## Exported protein (BP0454) in Bordetella pertussis [Q7VSH0]

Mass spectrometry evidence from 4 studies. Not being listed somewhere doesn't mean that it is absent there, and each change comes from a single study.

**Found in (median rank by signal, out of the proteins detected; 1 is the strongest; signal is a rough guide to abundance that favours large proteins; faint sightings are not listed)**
cultured cells: rank 310 of 1500 (4 studies, 79 to 450)

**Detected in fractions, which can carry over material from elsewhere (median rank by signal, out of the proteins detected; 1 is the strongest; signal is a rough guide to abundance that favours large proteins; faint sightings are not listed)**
cultured cells, culture medium: rank 41 of 710 (1 study)

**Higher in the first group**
hfq deletion vs wild type, both in iron-replete medium, in Bordetella pertussis Tohama I cultured in Steiner-Scholte medium: 4.2x (n=4)
hfq deletion vs wild type, both in iron-depleted medium, in Bordetella pertussis Tohama I cultured in Steiner-Scholte medium: 3.2x (n=4)
JN1 rplN 5'-UTR mutant vs wild type, in TCA-precipitated culture supernatant of Bordetella pertussis Tohama I grown in Stainer-Scholte medium: 1.6x (n=3)